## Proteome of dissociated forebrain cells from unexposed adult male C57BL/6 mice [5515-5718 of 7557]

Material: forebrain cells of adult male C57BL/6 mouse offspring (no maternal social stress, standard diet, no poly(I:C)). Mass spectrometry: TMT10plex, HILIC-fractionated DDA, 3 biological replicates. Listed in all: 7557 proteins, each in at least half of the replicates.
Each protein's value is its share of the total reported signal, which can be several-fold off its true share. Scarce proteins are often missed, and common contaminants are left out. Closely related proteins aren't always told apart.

Nucleotide sugar transporter SLC35D1 (Slc35d1): 15 ppm; Disks large-associated protein 2 (Dlgap2): 15 ppm; Alpha-tocopherol transfer protein-like (Ttpal): 15 ppm; Periodic tryptophan protein 1 homolog (Pwp1): 15 ppm; Eukaryotic elongation factor 2 kinase (Eef2k): 15 ppm; Protein capicua homolog (Cic): 15 ppm; Regulator of microtubule dynamics protein 2 (Rmdn2): 15 ppm; Fibrinogen gamma chain (Fgg): 15 ppm; 1-acyl-sn-glycerol-3-phosphate acyltransferase alpha (Agpat1): 15 ppm; DNA-directed RNA polymerase II subunit RPB11 (Polr2j): 15 ppm; Acyl-CoA-binding domain-containing protein 7 (Acbd7): 15 ppm; Multidrug and toxin extrusion protein 1 (Slc47a1): 15 ppm; TGF-beta receptor type-1 (Tgfbr1): 15 ppm; Mediator of RNA polymerase II transcription subunit 17 (Med17): 15 ppm; Coiled-coil domain-containing protein 50 (Ccdc50): 15 ppm; Large ribosomal subunit protein bL27m (Mrpl27): 15 ppm; CCHC-type zinc finger nucleic acid binding protein (Cnbp): 15 ppm; Phosphatidylinositol-3,5-bisphosphate 3-phosphatase MTMR3 (Mtmr3): 15 ppm; DNA-directed RNA polymerase III subunit RPC5 (Polr3e): 15 ppm; 5-phosphohydroxy-L-lysine phospho-lyase (Phykpl): 15 ppm; Murinoglobulin-1 (Mug1): 15 ppm.
N6-Methyl-AMP deaminase (Mapda): 15 ppm; Armadillo repeat-containing X-linked protein 3 (Armcx3): 15 ppm; Cilia- and flagella-associated protein 161 (Cfap161): 15 ppm; Neuroserpin (Serpini1): 15 ppm; Mannose-P-dolichol utilization defect 1 protein (Mpdu1): 15 ppm; Protein phosphatase Slingshot homolog 3 (Ssh3): 15 ppm; Serine/threonine-protein kinase 3 (Stk3): 15 ppm; Protein O-linked-mannose beta-1,2-N-acetylglucosaminyltransferase 1 (Pomgnt1): 15 ppm; Sarcalumenin (Srl): 15 ppm; Tryptophan 5-hydroxylase 2 (Tph2): 15 ppm; BTB/POZ domain-containing protein 8 (Btbd8): 15 ppm; Activating signal cointegrator 1 (Trip4): 15 ppm; GDP-fucose protein O-fucosyltransferase 1 (Pofut1): 15 ppm; Dynein regulatory complex subunit 2 (Ccdc65): 15 ppm; Protein Hook homolog 1 (Hook1): 15 ppm; Bromodomain adjacent to zinc finger domain protein 2A (Baz2a): 15 ppm; Vacuolar ATPase assembly integral membrane protein Vma21 (Vma21): 15 ppm; DENN domain-containing protein 5B (Dennd5b): 15 ppm; Transcription initiation factor IIA subunit 2 (Gtf2a2): 15 ppm; Chromodomain helicase DNA binding protein 3 (Chd3): 15 ppm; Threonylcarbamoyladenosine tRNA methylthiotransferase (Cdkal1): 15 ppm.
V-type proton ATPase 16 kDa proteolipid subunit c (Atp6v0c): 15 ppm; REST corepressor 1 (Rcor1): 15 ppm; Glycosaminoglycan xylosylkinase (Fam20b): 15 ppm; Glomulin (Glmn): 15 ppm; COMM domain-containing protein 6 (Commd6): 15 ppm; Ankyrin repeat and IBR domain-containing protein 1 (Ankib1): 15 ppm; Mitochondrial import inner membrane translocase subunit Tim10 B (Timm10b): 15 ppm; Negative elongation factor E (Nelfe): 15 ppm; Ubiquitin-associated protein 1 (Ubap1): 15 ppm; Citron Rho-interacting kinase (Cit): 15 ppm; TBC1 domain family member 7 (Tbc1d7): 15 ppm; Gap junction beta-6 protein (Gjb6): 15 ppm; Tetraspanin-8 (Tspan8): 15 ppm; Protein DOP1B (Dop1b): 15 ppm; Cerebellar degeneration-related protein 2-like (Cdr2l): 15 ppm; Cadherin-11 (Cdh11): 15 ppm; Dynein axonemal light chain 4 (Dnal4): 15 ppm; Tetratricopeptide repeat protein 8 (Ttc8): 15 ppm; Glycosylated lysosomal membrane protein (Glmp): 15 ppm; Mitochondrial inner membrane protein Mpv17 (Mpv17): 15 ppm; Ectopic P granules protein 5 homolog (Epg5): 15 ppm.
E3 ubiquitin-protein ligase RNF13 (Rnf13): 15 ppm; RIKEN cDNA 2310061I04 gene (2310061I04Rik): 14 ppm; Kelch repeat and BTB domain-containing protein 2 (Kbtbd2): 14 ppm; LLGL scribble cell polarity complex component 2 (Llgl2): 14 ppm; Kelch-like protein 9 (Klhl9): 14 ppm; 3',5'-cyclic-AMP phosphodiesterase 4D (Pde4d): 14 ppm; Pre-mRNA cleavage complex 2 protein Pcf11 (Pcf11): 14 ppm; Neuferricin (Cyb5d2): 14 ppm; ADP-ribose glycohydrolase MACROD2 (Macrod2): 14 ppm; Zinc finger protein 740 (Znf740): 14 ppm; Sperm-associated antigen 17 (Spag17): 14 ppm; Probable RNA-binding protein 19 (Rbm19): 14 ppm; FAD-linked sulfhydryl oxidase ALR (Gfer): 14 ppm; Ubiquitin carboxyl-terminal hydrolase 46 (Usp46): 14 ppm; Platelet-derived growth factor receptor beta (Pdgfrb): 14 ppm; Ankyrin repeat and sterile alpha motif domain-containing protein 1B (Anks1b): 14 ppm; Large ribosomal subunit protein uL2m (Mrpl2): 14 ppm; Neuronal growth regulator 1 (Negr1): 14 ppm; UDP-N-acetylglucosamine transferase subunit ALG13 (Alg13): 14 ppm; PIH1 domain-containing protein 1 (Pih1d1): 14 ppm; Nucleoside diphosphate kinase homolog 5 (Nme5): 14 ppm.
Nucleoporin Nup43 (Nup43): 14 ppm; Coiled-coil domain-containing protein 186 (Ccdc186): 14 ppm; Transmembrane protein 208 (Tmem208): 14 ppm; Beta-1,4-galactosyltransferase 4 (B4galt4): 14 ppm; PRKCA-binding protein (Pick1): 14 ppm; Leucine zipper protein 2 (Luzp2): 14 ppm; Transcription elongation factor SPT4-B (Supt4h1b/Supt4h1a): 14 ppm; Transmembrane protein 230 (Tmem230): 14 ppm; Ergosterol biosynthetic protein 28 homolog (Erg28): 14 ppm; Lipid scramblase CLPTM1L (Clptm1l): 14 ppm; Anoctamin-8 (Ano8): 14 ppm; Gem (Nuclear organelle) associated protein 4 (Gemin4): 14 ppm; Protein FAM118B (Fam118b): 14 ppm; Protein phosphatase 1 regulatory subunit 3G (Ppp1r3g): 14 ppm; DnaJ homolog subfamily C member 17 (Dnajc17): 14 ppm; C2 calcium-dependent domain-containing protein 4C (C2cd4c): 14 ppm; Protein HIRA (Hira): 14 ppm; Protein-cysteine N-palmitoyltransferase HHAT-like protein (Hhatl): 14 ppm; SRA stem-loop-interacting RNA-binding protein, mitochondrial (Slirp): 14 ppm; BTB/POZ domain-containing protein KCTD8 (Kctd8): 14 ppm; Pleckstrin homology domain-containing family O member 2 (Plekho2): 14 ppm.
GTP-binding protein Di-Ras2 (Diras2): 14 ppm; Thrombomodulin (Thbd): 14 ppm; Small ribosomal subunit protein mS33 (Mrps33): 14 ppm; Metabotropic glutamate receptor 7 (Grm7): 14 ppm; WD repeat domain 17 (Wdr17): 14 ppm; Distal membrane-arm assembly complex protein 1 (Dmac1): 14 ppm; Peroxisomal targeting signal 1 receptor (Pex5): 14 ppm; Plasmolipin (Pllp): 14 ppm; Integrator complex subunit 2 (Ints2): 14 ppm; Apoptosis regulator BAX (Bax): 14 ppm; Phospholipid phosphatase-related protein type 3 (Plppr3): 14 ppm; Protein-lysine N-trimethyltransferase SMYD5 (Smyd5): 14 ppm; Serine/threonine-protein phosphatase 2A 65 kDa regulatory subunit A beta isoform (Ppp2r1b): 14 ppm; Transcription factor RFX3 (Rfx3): 14 ppm; Rho GTPase-activating protein 39 (Arhgap39): 14 ppm; UBX domain-containing protein 8 (Ubxn8): 14 ppm; GDP-Man:Man(3)GlcNAc(2)-PP-Dol alpha-1,2-mannosyltransferase (Alg11): 14 ppm; B-cell lymphoma/leukemia 10 (Bcl10): 14 ppm; Peroxisomal acyl-coenzyme A oxidase 2 (Acox2): 14 ppm; UDP-glucuronic acid decarboxylase 1 (Uxs1): 14 ppm; Tripartite motif-containing protein 26 (Trim26): 14 ppm.
Synaptic vesicle glycoprotein 2C (Sv2c): 14 ppm; Centromere protein C (Cenpc): 14 ppm; Solute carrier family 35 member F6 (Slc35f6): 14 ppm; Divergent protein kinase domain 2A (Dipk2a): 14 ppm; Actin nucleation-promoting factor WAS (Was): 14 ppm; TBC1 domain family member 1 (Tbc1d1): 14 ppm; Sphingomyelin phosphodiesterase 3 (Smpd3): 14 ppm; Protein cereblon (Crbn): 14 ppm; Macrophage galactose N-acetyl-galactosamine specific lectin 2 (Mgl2): 14 ppm; Large ribosomal subunit protein bL21m (Mrpl21): 14 ppm; Sphingosine kinase 2 (Sphk2): 14 ppm; Pleckstrin homology domain-containing family G member 3 (Plekhg3): 14 ppm; Sphingosine-1-phosphate phosphatase 1 (Sgpp1): 14 ppm; cAMP-dependent protein kinase inhibitor gamma (Pkig): 14 ppm; Protein max (Max): 14 ppm; Kazrin (Kazn): 14 ppm; CCR4-NOT transcription complex subunit 11 (Cnot11): 14 ppm; Nucleolar protein 9 (Nop9): 14 ppm; ATP-dependent RNA helicase DDX54 (Ddx54): 14 ppm; Polyunsaturated fatty acid 5-lipoxygenase (Alox5): 14 ppm; Nexilin (Nexn): 14 ppm.
Serine-rich coiled-coil domain-containing protein 2 (Ccser2): 14 ppm; Diacylglycerol kinase theta (Dgkq): 14 ppm; Biotinidase (Btd): 14 ppm; Solute carrier family 25 member 36 (Slc25a36/Slc25a33): 14 ppm; Polynucleotide 5'-hydroxyl-kinase NOL9 (Nol9): 14 ppm; Beta-1,4-glucuronyltransferase 1 (B4gat1): 14 ppm; BET1 homolog (Bet1): 14 ppm; Cytosolic iron-sulfur assembly component 2B (Ciao2b): 14 ppm; Proline-rich protein 12 (Prr12): 14 ppm; COMM domain-containing protein 5 (Commd5): 14 ppm; Cathepsin O (Ctso): 14 ppm; FERM domain-containing protein 6 (Frmd6): 14 ppm; Zinc finger protein 592 (Znf592): 14 ppm; Prolargin (Prelp): 14 ppm; Vang-like protein 1 (Vangl1): 14 ppm; Cullin-associated NEDD8-dissociated protein 2 (Cand2): 14 ppm; Zinc finger protein 706 (Znf706): 14 ppm; Multivesicular body subunit 12A (Mvb12a): 14 ppm; E3 ubiquitin-protein ligase pellino homolog 1 (Peli1): 14 ppm; tRNA (adenine(58)-N(1))-methyltransferase catalytic subunit TRMT61A (Trmt61a): 14 ppm; H/ACA ribonucleoprotein complex subunit 2 (Nhp2): 14 ppm.
Cyclic AMP-dependent transcription factor ATF-2 (Atf2/Atf7): 13 ppm; Copine-5 (Cpne5): 13 ppm; alpha-1,2-Mannosidase (Man1c1): 13 ppm; GRB2-related adapter protein (Grap): 13 ppm; Selenide, water dikinase 2 (Sephs2): 13 ppm; NAD(+) hydrolase SARM1 (Sarm1): 13 ppm; YTH domain-containing family protein 1 (Ythdf1): 13 ppm; NEDD4-binding protein 1 (N4bp1): 13 ppm; Target of rapamycin complex subunit LST8 (Mlst8): 13 ppm; Small ribosomal subunit protein uS14 (Rps29): 13 ppm; Serine/Arginine-related protein 53 (Rsrc1): 13 ppm; Sodium/hydrogen exchanger 9 (Slc9a9): 13 ppm; Upstream stimulatory factor 2 (Usf2): 13 ppm; Harmonin-binding protein USHBP1 (Ushbp1): 13 ppm; Neuroendocrine convertase 1 (Pcsk1): 13 ppm; UBX domain-containing protein 2B (Ubxn2b): 13 ppm; DNA helicase B (Helb): 13 ppm; Pleckstrin homology domain-containing family A member 1 (Plekha1): 13 ppm; Transmembrane protein 192 (Tmem192): 13 ppm; Netrin receptor UNC5B (Unc5b): 13 ppm; Complexin-1 (Cplx1): 13 ppm.
Gamma-aminobutyric acid receptor subunit beta-2 (Gabrb2): 13 ppm; Cell adhesion molecule 1 (Cadm1): 13 ppm; Type 1 phosphatidylinositol 4,5-bisphosphate 4-phosphatase (Pip4p1): 13 ppm; Calcitonin gene-related peptide type 1 receptor (Calcrl): 13 ppm; Large ribosomal subunit protein mL55 (Mrpl55): 13 ppm; Torsin-2A (Tor2a): 13 ppm; Pleckstrin homology-like domain family A member 3 (Phlda3): 13 ppm; Adhesion G protein-coupled receptor L4 (Adgrl4): 13 ppm; Tyrosine-protein phosphatase non-receptor type 18 (Ptpn18): 13 ppm; AP-1 complex subunit sigma-2 (Ap1s2): 13 ppm; Selenoprotein W (Selenow): 13 ppm; Shiftless antiviral inhibitor of ribosomal frameshifting protein homolog (Shfl): 13 ppm; Cholinephosphotransferase 1 (Chpt1): 13 ppm; Hydrocephalus-inducing protein (Hydin): 13 ppm; Protein FAM76A (Fam76a): 13 ppm.